== Glycosyl hydrolase family 32 (SSHG_05302) in Streptomyces albus [D6AXL0] ==

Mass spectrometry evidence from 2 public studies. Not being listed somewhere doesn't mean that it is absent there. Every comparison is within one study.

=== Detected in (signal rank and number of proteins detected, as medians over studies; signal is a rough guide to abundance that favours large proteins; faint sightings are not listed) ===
  cultured cells [#350 of 1200 (2 studies, 66 to 640)]

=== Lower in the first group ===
  engineered strain QD27 vs control strain — Streptomyces albus cells — quantified only in Control (n=3)
  engineered strain QD31 vs control strain — Streptomyces albus cells — quantified only in Control (n=3)